Glutaredoxin 3 (GLRX3), Macaca fascicularis

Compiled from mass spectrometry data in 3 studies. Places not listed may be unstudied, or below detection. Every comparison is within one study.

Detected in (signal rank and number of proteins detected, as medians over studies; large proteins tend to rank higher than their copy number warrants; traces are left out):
• sperm | rank 860 of 1500 (1 study)
• liver | rank 1800 of 4300 (1 study)

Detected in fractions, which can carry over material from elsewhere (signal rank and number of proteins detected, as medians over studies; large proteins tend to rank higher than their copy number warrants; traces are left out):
• cerebral cortex, synaptosomes | rank 1100 of 7900 (1 study)